Proteins secreted by human bone marrow mesenchymal stromal cells into conditioned medium [1-144 of 288]

Mesenchymal stromal cells were grown from human bone marrow, and the medium they conditioned was collected and concentrated to profile the proteins they release. These cells are the precursors of osteoblasts and are part of the bone marrow niche that supports blood-forming stem cells. Each culture came from a separate donor.

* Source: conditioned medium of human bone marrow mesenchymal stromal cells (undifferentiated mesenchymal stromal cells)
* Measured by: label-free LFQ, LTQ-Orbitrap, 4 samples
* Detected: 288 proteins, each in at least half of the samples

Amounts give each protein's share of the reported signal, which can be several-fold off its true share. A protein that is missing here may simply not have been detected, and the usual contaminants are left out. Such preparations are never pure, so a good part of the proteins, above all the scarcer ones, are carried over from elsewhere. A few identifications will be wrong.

{"rank": 1, "symbol": "FN1", "accession": "P02751", "protein name": "Fibronectin", "amount (%)": 24, "known location": "secreted and extracellular space"}
{"rank": 2, "symbol": "COL1A1", "accession": "P02452", "protein name": "Collagen alpha-1(I) chain", "amount (%)": 14, "known location": "secreted and extracellular space"}
{"rank": 3, "symbol": "COL1A2", "accession": "P08123", "protein name": "Collagen alpha-2(I) chain", "amount (%)": 13, "known location": "secreted and extracellular space"}
{"rank": 4, "symbol": "SPARC", "accession": "P09486", "protein name": "SPARC", "amount (%)": 12, "known location": "secreted and extracellular space"}
{"rank": 5, "symbol": "BGN", "accession": "P21810", "protein name": "Biglycan", "amount (%)": 3.4, "known location": "secreted and extracellular space"}
{"rank": 6, "symbol": "POSTN", "accession": "Q15063", "protein name": "Periostin", "amount (%)": 2.8, "known location": "Golgi and secreted"}
{"rank": 7, "symbol": "COL6A1", "accession": "P12109", "protein name": "Collagen alpha-1(VI) chain", "amount (%)": 1.8, "known location": "secreted and extracellular space"}
{"rank": 8, "symbol": "TIMP1", "accession": "P01033", "protein name": "Metalloproteinase inhibitor 1", "amount (%)": 1.8, "known location": "secreted"}
{"rank": 9, "symbol": "ACTB", "accession": "P60709", "protein name": "Actin, cytoplasmic 1", "amount (%)": 1.7, "known location": "cytoplasm and cytoskeleton"}
{"rank": 10, "symbol": "IGFBP7", "accession": "Q16270", "protein name": "Insulin-like growth factor-binding protein 7", "amount (%)": 1.4, "known location": "secreted"}
{"rank": 11, "symbol": "VIM", "accession": "P08670", "protein name": "Vimentin", "amount (%)": 1.1, "known location": "cytoplasm and cytoskeleton"}
{"rank": 12, "symbol": "COL3A1", "accession": "P02461", "protein name": "Collagen alpha-1(III) chain", "amount (%)": 1.1, "known location": "secreted and extracellular space"}
{"rank": 13, "symbol": "SERPINE1", "accession": "P05121", "protein name": "Plasminogen activator inhibitor 1", "amount (%)": 1, "known location": "secreted"}
{"rank": 14, "symbol": "COL5A1", "accession": "P20908", "protein name": "Collagen alpha-1(V) chain", "amount (%)": 1, "known location": "secreted and extracellular space"}
{"rank": 15, "symbol": "MMP2", "accession": "P08253", "protein name": "72 kDa type IV collagenase", "amount (%)": 1, "known location": "secreted and extracellular space"}
{"rank": 16, "symbol": "FSTL1", "accession": "Q12841", "protein name": "Follistatin-related protein 1", "amount (%)": 0.63, "known location": "secreted"}
{"rank": 17, "symbol": "TGFBI", "accession": "Q15582", "protein name": "Transforming growth factor-beta-induced protein ig-h3", "amount (%)": 0.63, "known location": "secreted and extracellular space"}
{"rank": 18, "symbol": "COL6A3", "accession": "P12111", "protein name": "Collagen alpha-3(VI) chain", "amount (%)": 0.62, "known location": "secreted and extracellular space"}
{"rank": 19, "symbol": "B2M", "accession": "P61769", "protein name": "Beta-2-microglobulin", "amount (%)": 0.57, "known location": "secreted and cell surface"}
{"rank": 20, "symbol": "LDHA", "accession": "P00338", "protein name": "L-lactate dehydrogenase A chain", "amount (%)": 0.55, "known location": "cytoplasm"}
{"rank": 21, "symbol": "COL5A2", "accession": "P05997", "protein name": "Collagen alpha-2(V) chain", "amount (%)": 0.5, "known location": "secreted and extracellular space"}
{"rank": 22, "symbol": "VCAN", "accession": "P13611", "protein name": "Versican core protein", "amount (%)": 0.48, "known location": "secreted and extracellular space"}
{"rank": 23, "symbol": "FBN1", "accession": "P35555", "protein name": "Fibrillin-1", "amount (%)": 0.46, "known location": "secreted and extracellular space"}
{"rank": 24, "symbol": "TMSB4X", "accession": "P62328", "protein name": "Thymosin beta-4", "amount (%)": 0.44, "known location": "cytoplasm and cytoskeleton"}
{"rank": 25, "symbol": "PPIA", "accession": "P62937", "protein name": "Peptidyl-prolyl cis-trans isomerase A", "amount (%)": 0.42, "known location": "cytoplasm and secreted"}
{"rank": 26, "symbol": "LGALS1", "accession": "P09382", "protein name": "Galectin-1", "amount (%)": 0.42, "known location": "secreted and extracellular space"}
{"rank": 27, "symbol": "CALR", "accession": "P27797", "protein name": "Calreticulin", "amount (%)": 0.41, "known location": "endoplasmic reticulum and cytoplasm"}
{"rank": 28, "symbol": "PFN1", "accession": "P07737", "protein name": "Profilin-1", "amount (%)": 0.4, "known location": "cytoplasm and cytoskeleton"}
{"rank": 29, "symbol": "HSPA5", "accession": "P11021", "protein name": "Endoplasmic reticulum chaperone BiP", "amount (%)": 0.37, "known location": "endoplasmic reticulum and melanosome"}
{"rank": 30, "symbol": "THBS1", "accession": "P07996", "protein name": "Thrombospondin-1", "amount (%)": 0.37, "known location": "secreted and cell surface"}
{"rank": 31, "symbol": "ENO1", "accession": "P06733", "protein name": "Alpha-enolase", "amount (%)": 0.36, "known location": "cytoplasm and cell membrane"}
{"rank": 32, "symbol": "ACTN1", "accession": "P12814", "protein name": "Alpha-actinin-1", "amount (%)": 0.33, "known location": "cytoplasm and cytoskeleton"}
{"rank": 33, "symbol": "LUM", "accession": "P51884", "protein name": "Lumican", "amount (%)": 0.3, "known location": "secreted and extracellular space"}
{"rank": 34, "symbol": "GAPDH", "accession": "P04406", "protein name": "Glyceraldehyde-3-phosphate dehydrogenase", "amount (%)": 0.28, "known location": "cytoplasm and cytosol"}
{"rank": 35, "symbol": "TAGLN", "accession": "Q01995", "protein name": "Transgelin", "amount (%)": 0.28, "known location": "cytoplasm"}
{"rank": 36, "symbol": "FLNA", "accession": "P21333", "protein name": "Filamin-A", "amount (%)": 0.25, "known location": "cytoplasm and cell cortex"}
{"rank": 37, "symbol": "FBLN1", "accession": "P23142", "protein name": "Fibulin-1", "amount (%)": 0.23, "known location": "secreted and extracellular space"}
{"rank": 38, "symbol": "ALDOA", "accession": "P04075", "protein name": "Fructose-bisphosphate aldolase A", "amount (%)": 0.22, "known location": "cytoplasm and myofibril"}
{"rank": 39, "symbol": "TPM2", "accession": "P07951", "protein name": "Tropomyosin beta chain", "amount (%)": 0.21, "known location": "cytoplasm and cytoskeleton"}
{"rank": 40, "symbol": "HSPG2", "accession": "P98160", "protein name": "Basement membrane-specific heparan sulfate proteoglycan core protein", "amount (%)": 0.2, "known location": "secreted and extracellular space"}
{"rank": 41, "symbol": "COL6A2", "accession": "P12110", "protein name": "Collagen alpha-2(VI) chain", "amount (%)": 0.2, "known location": "secreted and extracellular space"}
{"rank": 42, "symbol": "SERPINH1", "accession": "P50454", "protein name": "Serpin H1", "amount (%)": 0.2, "known location": "endoplasmic reticulum"}
{"rank": 43, "symbol": "COL4A2", "accession": "P08572", "protein name": "Collagen alpha-2(IV) chain", "amount (%)": 0.19, "known location": "secreted and extracellular space"}
{"rank": 44, "symbol": "PTX3", "accession": "P26022", "protein name": "Pentraxin-related protein PTX3", "amount (%)": 0.19, "known location": "secreted"}
{"rank": 45, "symbol": "CALM2", "accession": "E7EMB3", "protein name": "Calmodulin", "amount (%)": 0.18, "known location": ""}
{"rank": 46, "symbol": "P4HB", "accession": "P07237", "protein name": "Protein disulfide-isomerase", "amount (%)": 0.18, "known location": "endoplasmic reticulum and melanosome"}
{"rank": 47, "symbol": "SPOCK1", "accession": "Q08629", "protein name": "Testican-1", "amount (%)": 0.18, "known location": "secreted and extracellular space"}
{"rank": 48, "symbol": "CALU", "accession": "O43852", "protein name": "Calumenin", "amount (%)": 0.17, "known location": "endoplasmic reticulum and Golgi"}
{"rank": 49, "symbol": "COL4A1", "accession": "P02462", "protein name": "Collagen alpha-1(IV) chain", "amount (%)": 0.17, "known location": "secreted and extracellular space"}
{"rank": 50, "symbol": "TIMP2", "accession": "P16035", "protein name": "Metalloproteinase inhibitor 2", "amount (%)": 0.17, "known location": "secreted"}
{"rank": 51, "symbol": "PPIB", "accession": "P23284", "protein name": "Peptidyl-prolyl cis-trans isomerase B", "amount (%)": 0.16, "known location": "virion and endoplasmic reticulum"}
{"rank": 52, "symbol": "IGFBP4", "accession": "P22692", "protein name": "Insulin-like growth factor-binding protein 4", "amount (%)": 0.16, "known location": "secreted"}
{"rank": 53, "symbol": "SH3BGRL3", "accession": "Q9H299", "protein name": "SH3 domain-binding glutamic acid-rich-like protein 3", "amount (%)": 0.15, "known location": "cytoplasm and cytosol"}
{"rank": 54, "symbol": "TMSB10", "accession": "P63313", "protein name": "Thymosin beta-10", "amount (%)": 0.14, "known location": "cytoplasm and cytoskeleton"}
{"rank": 55, "symbol": "PDIA3", "accession": "P30101", "protein name": "Protein disulfide-isomerase A3", "amount (%)": 0.14, "known location": "endoplasmic reticulum and melanosome"}
{"rank": 56, "symbol": "PCOLCE", "accession": "Q15113", "protein name": "Procollagen C-endopeptidase enhancer 1", "amount (%)": 0.14, "known location": "secreted"}
{"rank": 57, "symbol": "HSPA8", "accession": "P11142", "protein name": "Heat shock cognate 71 kDa protein", "amount (%)": 0.13, "known location": "cytoplasm and melanosome"}
{"rank": 58, "symbol": "LAMC1", "accession": "P11047", "protein name": "Laminin subunit gamma-1", "amount (%)": 0.13, "known location": "secreted and extracellular space"}
{"rank": 59, "symbol": "LAMB1", "accession": "P07942", "protein name": "Laminin subunit beta-1", "amount (%)": 0.13, "known location": "secreted and extracellular space"}
{"rank": 60, "symbol": "TUBA1B/TUBA4A", "accession": "P68363", "protein name": "Tubulin alpha-1B chain", "amount (%)": 0.13, "known location": "cytoplasm and cytoskeleton"}
{"rank": 61, "symbol": "COL12A1", "accession": "Q99715", "protein name": "Collagen alpha-1(XII) chain", "amount (%)": 0.13, "known location": "secreted and extracellular space"}
{"rank": 62, "symbol": "THBS2", "accession": "P35442", "protein name": "Thrombospondin-2", "amount (%)": 0.13, "known location": ""}
{"rank": 63, "symbol": "CFL1", "accession": "P23528", "protein name": "Cofilin-1", "amount (%)": 0.12, "known location": "nucleus and cytoplasm"}
{"rank": 64, "symbol": "ISLR", "accession": "O14498", "protein name": "Immunoglobulin superfamily containing leucine-rich repeat protein", "amount (%)": 0.12, "known location": "secreted"}
{"rank": 65, "symbol": "ACTN4", "accession": "O43707", "protein name": "Alpha-actinin-4", "amount (%)": 0.12, "known location": "nucleus and cytoplasm"}
{"rank": 66, "symbol": "TPI1", "accession": "P60174", "protein name": "Triosephosphate isomerase", "amount (%)": 0.11, "known location": "cytoplasm"}
{"rank": 67, "symbol": "LAMA4", "accession": "Q16363", "protein name": "Laminin subunit alpha-4", "amount (%)": 0.11, "known location": "secreted and extracellular space"}
{"rank": 68, "symbol": "RCN3", "accession": "Q96D15", "protein name": "Reticulocalbin-3", "amount (%)": 0.11, "known location": "endoplasmic reticulum"}
{"rank": 69, "symbol": "HAPLN1", "accession": "P10915", "protein name": "Hyaluronan and proteoglycan link protein 1", "amount (%)": 0.1, "known location": "secreted and extracellular space"}
{"rank": 70, "symbol": "IGFBP6", "accession": "P24592", "protein name": "Insulin-like growth factor-binding protein 6", "amount (%)": 0.099, "known location": "secreted"}
{"rank": 71, "symbol": "STC2", "accession": "O76061", "protein name": "Stanniocalcin-2", "amount (%)": 0.099, "known location": "secreted"}
{"rank": 72, "symbol": "NUCB1", "accession": "Q02818", "protein name": "Nucleobindin-1", "amount (%)": 0.096, "known location": "Golgi and cytoplasm"}
{"rank": 73, "symbol": "VCP", "accession": "P55072", "protein name": "Transitional endoplasmic reticulum ATPase", "amount (%)": 0.094, "known location": "cytoplasm and cytosol"}
{"rank": 74, "symbol": "PGAM1", "accession": "P18669", "protein name": "Phosphoglycerate mutase 1", "amount (%)": 0.092, "known location": ""}
{"rank": 75, "symbol": "HSP90AB1", "accession": "P08238", "protein name": "Heat shock protein HSP 90-beta", "amount (%)": 0.091, "known location": "cytoplasm and melanosome"}
{"rank": 76, "symbol": "EFEMP1", "accession": "Q12805", "protein name": "EGF-containing fibulin-like extracellular matrix protein 1", "amount (%)": 0.09, "known location": "secreted and extracellular space"}
{"rank": 77, "symbol": "NME2", "accession": "P22392", "protein name": "Nucleoside diphosphate kinase B", "amount (%)": 0.086, "known location": "cytoplasm and cell projection"}
{"rank": 78, "symbol": "SERPINE2", "accession": "P07093", "protein name": "Glia-derived nexin", "amount (%)": 0.085, "known location": "secreted and extracellular space"}
{"rank": 79, "symbol": "TPM4", "accession": "P67936", "protein name": "Tropomyosin alpha-4 chain", "amount (%)": 0.084, "known location": "cytoplasm and cytoskeleton"}
{"rank": 80, "symbol": "PKM", "accession": "P14618", "protein name": "Pyruvate kinase PKM", "amount (%)": 0.083, "known location": "cytoplasm and nucleus"}
{"rank": 81, "symbol": "DCN", "accession": "P07585", "protein name": "Decorin", "amount (%)": 0.082, "known location": "secreted and extracellular space"}
{"rank": 82, "symbol": "MSN", "accession": "P26038", "protein name": "Moesin", "amount (%)": 0.081, "known location": "cell membrane and cytoplasm"}
{"rank": 83, "symbol": "CST3", "accession": "P01034", "protein name": "Cystatin-C", "amount (%)": 0.08, "known location": "secreted"}
{"rank": 84, "symbol": "ACTC1/ACTA1/ACTA2/…", "accession": "P68032", "protein name": "Actin, alpha cardiac muscle 1", "amount (%)": 0.079, "known location": "cytoplasm and cytoskeleton"}
{"rank": 85, "symbol": "SERPINF1", "accession": "P36955", "protein name": "Pigment epithelium-derived factor", "amount (%)": 0.075, "known location": "secreted and melanosome"}
{"rank": 86, "symbol": "PGK1", "accession": "P00558", "protein name": "Phosphoglycerate kinase 1", "amount (%)": 0.074, "known location": "cytoplasm and cytosol"}
{"rank": 87, "symbol": "ITGBL1", "accession": "O95965", "protein name": "Integrin beta-like protein 1", "amount (%)": 0.074, "known location": "secreted"}
{"rank": 88, "symbol": "LOXL2", "accession": "Q9Y4K0", "protein name": "Lysyl oxidase homolog 2", "amount (%)": 0.069, "known location": "secreted and extracellular space"}
{"rank": 89, "symbol": "YWHAZ", "accession": "P63104", "protein name": "14-3-3 protein zeta/delta", "amount (%)": 0.069, "known location": "cytoplasm and melanosome"}
{"rank": 90, "symbol": "TPM1", "accession": "P09493", "protein name": "Tropomyosin alpha-1 chain", "amount (%)": 0.067, "known location": "cytoplasm and cytoskeleton"}
{"rank": 91, "symbol": "LTBP1", "accession": "Q14766", "protein name": "Latent-transforming growth factor beta-binding protein 1", "amount (%)": 0.067, "known location": "secreted and extracellular space"}
{"rank": 92, "symbol": "YWHAE", "accession": "P62258", "protein name": "14-3-3 protein epsilon", "amount (%)": 0.064, "known location": "nucleus and cytoplasm"}
{"rank": 93, "symbol": "HSP90B1", "accession": "P14625", "protein name": "Endoplasmin", "amount (%)": 0.059, "known location": "endoplasmic reticulum and sarcoplasmic reticulum lumen"}
{"rank": 94, "symbol": "PGM2", "accession": "Q96G03", "protein name": "Phosphopentomutase", "amount (%)": 0.056, "known location": "cytoplasm and cytosol"}
{"rank": 95, "symbol": "GSTP1", "accession": "P09211", "protein name": "Glutathione S-transferase P", "amount (%)": 0.056, "known location": "cytoplasm and mitochondrion"}
{"rank": 96, "symbol": "PLOD1", "accession": "Q02809", "protein name": "Procollagen-lysine,2-oxoglutarate 5-dioxygenase 1", "amount (%)": 0.055, "known location": "rough endoplasmic reticulum membrane"}
{"rank": 97, "symbol": "ANXA2/ANXA2P2", "accession": "P07355", "protein name": "Annexin A2", "amount (%)": 0.054, "known location": "secreted and extracellular space"}
{"rank": 98, "symbol": "ECM1", "accession": "Q16610", "protein name": "Extracellular matrix protein 1", "amount (%)": 0.054, "known location": "secreted and extracellular space"}
{"rank": 99, "symbol": "LTBP2", "accession": "Q14767", "protein name": "Latent-transforming growth factor beta-binding protein 2", "amount (%)": 0.052, "known location": "secreted and extracellular space"}
{"rank": 100, "symbol": "WDR1", "accession": "O75083", "protein name": "WD repeat-containing protein 1", "amount (%)": 0.052, "known location": "cytoplasm and cytoskeleton"}
{"rank": 101, "symbol": "EEF1A1P5/EEF1A1/EEF1A2", "accession": "Q5VTE0", "protein name": "Putative elongation factor 1-alpha-like 3", "amount (%)": 0.052, "known location": "cytoplasm"}
{"rank": 102, "symbol": "OLFML3", "accession": "Q9NRN5", "protein name": "Olfactomedin-like protein 3", "amount (%)": 0.051, "known location": "secreted"}
{"rank": 103, "symbol": "SRGN", "accession": "P10124", "protein name": "Serglycin", "amount (%)": 0.05, "known location": "cytoplasmic granule and cytolytic granule"}
{"rank": 104, "symbol": "CTSB", "accession": "P07858", "protein name": "Cathepsin B", "amount (%)": 0.05, "known location": "lysosome and melanosome"}
{"rank": 105, "symbol": "LGALS3BP", "accession": "Q08380", "protein name": "Galectin-3-binding protein", "amount (%)": 0.049, "known location": "secreted and extracellular space"}
{"rank": 106, "symbol": "QSOX1", "accession": "O00391", "protein name": "Sulfhydryl oxidase 1", "amount (%)": 0.049, "known location": "Golgi and secreted"}
{"rank": 107, "symbol": "TUBB/TUBB2B/TUBB2A", "accession": "P07437", "protein name": "Tubulin beta chain", "amount (%)": 0.049, "known location": "cytoplasm and cytoskeleton"}
{"rank": 108, "symbol": "EEF2", "accession": "P13639", "protein name": "Elongation factor 2", "amount (%)": 0.048, "known location": "cytoplasm and nucleus"}
{"rank": 109, "symbol": "RPLP2", "accession": "P05387", "protein name": "Large ribosomal subunit protein P2", "amount (%)": 0.045, "known location": ""}
{"rank": 110, "symbol": "PEBP1", "accession": "P30086", "protein name": "Phosphatidylethanolamine-binding protein 1", "amount (%)": 0.044, "known location": "cytoplasm"}
{"rank": 111, "symbol": "GDI2", "accession": "P50395", "protein name": "Rab GDP dissociation inhibitor beta", "amount (%)": 0.043, "known location": "cytoplasm and membrane"}
{"rank": 112, "symbol": "ARHGDIA", "accession": "P52565", "protein name": "Rho GDP-dissociation inhibitor 1", "amount (%)": 0.042, "known location": "cytoplasm"}
{"rank": 113, "symbol": "LOX", "accession": "P28300", "protein name": "Protein-lysine 6-oxidase", "amount (%)": 0.041, "known location": "secreted and extracellular space"}
{"rank": 114, "symbol": "LMNA", "accession": "P02545", "protein name": "Prelamin-A/C", "amount (%)": 0.04, "known location": "nucleus and nucleoplasm"}
{"rank": 115, "symbol": "SEMA7A", "accession": "O75326", "protein name": "Semaphorin-7A", "amount (%)": 0.04, "known location": "cell membrane"}
{"rank": 116, "symbol": "RPL10A", "accession": "P62906", "protein name": "Large ribosomal subunit protein uL1", "amount (%)": 0.039, "known location": "cytoplasm"}
{"rank": 117, "symbol": "MDH1", "accession": "P40925", "protein name": "Malate dehydrogenase, cytoplasmic", "amount (%)": 0.039, "known location": "cytoplasm and cytosol"}
{"rank": 118, "symbol": "TKT", "accession": "P29401", "protein name": "Transketolase", "amount (%)": 0.038, "known location": ""}
{"rank": 119, "symbol": "PARK7", "accession": "Q99497", "protein name": "Parkinson disease protein 7", "amount (%)": 0.037, "known location": "cell membrane and cytoplasm"}
{"rank": 120, "symbol": "PRDX1", "accession": "Q06830", "protein name": "Peroxiredoxin-1", "amount (%)": 0.034, "known location": "cytoplasm and melanosome"}
{"rank": 121, "symbol": "RCN1", "accession": "Q15293", "protein name": "Reticulocalbin-1", "amount (%)": 0.032, "known location": "endoplasmic reticulum"}
{"rank": 122, "symbol": "MDH2", "accession": "P40926", "protein name": "Malate dehydrogenase, mitochondrial", "amount (%)": 0.03, "known location": "mitochondrion"}
{"rank": 123, "symbol": "C1S", "accession": "P09871", "protein name": "Complement C1s subcomponent", "amount (%)": 0.029, "known location": "secreted and cell surface"}
{"rank": 124, "symbol": "CCN2", "accession": "P29279", "protein name": "CCN family member 2", "amount (%)": 0.029, "known location": "secreted and extracellular space"}
{"rank": 125, "symbol": "VCL", "accession": "P18206", "protein name": "Vinculin", "amount (%)": 0.029, "known location": "cell membrane and cell junction"}
{"rank": 126, "symbol": "HSP90AA1", "accession": "P07900", "protein name": "Heat shock protein HSP 90-alpha", "amount (%)": 0.028, "known location": "nucleus and cytoplasm"}
{"rank": 127, "symbol": "C1R", "accession": "P00736", "protein name": "Complement C1r subcomponent", "amount (%)": 0.028, "known location": "secreted and cell surface"}
{"rank": 128, "symbol": "CSRP1", "accession": "P21291", "protein name": "Cysteine and glycine-rich protein 1", "amount (%)": 0.027, "known location": "nucleus"}
{"rank": 129, "symbol": "LDHB", "accession": "P07195", "protein name": "L-lactate dehydrogenase B chain", "amount (%)": 0.027, "known location": "cytoplasm and mitochondrion"}
{"rank": 130, "symbol": "CFH", "accession": "P08603", "protein name": "Complement factor H", "amount (%)": 0.026, "known location": "secreted"}
{"rank": 131, "symbol": "CALD1", "accession": "Q05682", "protein name": "Caldesmon", "amount (%)": 0.026, "known location": "cytoplasm and cytoskeleton"}
{"rank": 132, "symbol": "SOD1", "accession": "P00441", "protein name": "Superoxide dismutase [Cu-Zn]", "amount (%)": 0.025, "known location": "cytoplasm and nucleus"}
{"rank": 133, "symbol": "VASN", "accession": "Q6EMK4", "protein name": "Vasorin", "amount (%)": 0.024, "known location": "membrane and secreted"}
{"rank": 134, "symbol": "TPT1", "accession": "P13693", "protein name": "Translationally-controlled tumor protein", "amount (%)": 0.024, "known location": "cytoplasm"}
{"rank": 135, "symbol": "HNRNPA2B1", "accession": "P22626", "protein name": "Heterogeneous nuclear ribonucleoproteins A2/B1", "amount (%)": 0.024, "known location": "nucleus and nucleoplasm"}
{"rank": 136, "symbol": "COTL1", "accession": "Q14019", "protein name": "Coactosin-like protein", "amount (%)": 0.022, "known location": "cytoplasm and cytoskeleton"}
{"rank": 137, "symbol": "PXDN", "accession": "Q92626", "protein name": "Peroxidasin homolog", "amount (%)": 0.02, "known location": "secreted and extracellular space"}
{"rank": 138, "symbol": "PDIA6", "accession": "Q15084", "protein name": "Protein disulfide-isomerase A6", "amount (%)": 0.02, "known location": "endoplasmic reticulum and cell membrane"}
{"rank": 139, "symbol": "PDIA4", "accession": "P13667", "protein name": "Protein disulfide-isomerase A4", "amount (%)": 0.019, "known location": "endoplasmic reticulum and melanosome"}
{"rank": 140, "symbol": "TPM3", "accession": "P06753", "protein name": "Tropomyosin alpha-3 chain", "amount (%)": 0.019, "known location": "cytoplasm and cytoskeleton"}
{"rank": 141, "symbol": "PRKCSH", "accession": "P14314", "protein name": "Glucosidase 2 subunit beta", "amount (%)": 0.018, "known location": "endoplasmic reticulum"}
{"rank": 142, "symbol": "RPLP0/RPLP0P6", "accession": "P05388", "protein name": "Large ribosomal subunit protein uL10", "amount (%)": 0.018, "known location": "nucleus and cytoplasm"}
{"rank": 143, "symbol": "UCHL1", "accession": "P09936", "protein name": "Ubiquitin carboxyl-terminal hydrolase isozyme L1", "amount (%)": 0.018, "known location": "cytoplasm and endoplasmic reticulum"}
{"rank": 144, "symbol": "MYH9", "accession": "P35579", "protein name": "Myosin-9", "amount (%)": 0.018, "known location": "cytoplasm and cytoskeleton"}

Extracellular matrix components dominate: fibronectin, type I, III, V and VI collagens, SPARC, biglycan and periostin, as expected for fibroblast-like stromal cells. Cytoplasmic proteins such as actin, vimentin and glycolytic enzymes also appear, which is common in conditioned media because some cells break open or release vesicles.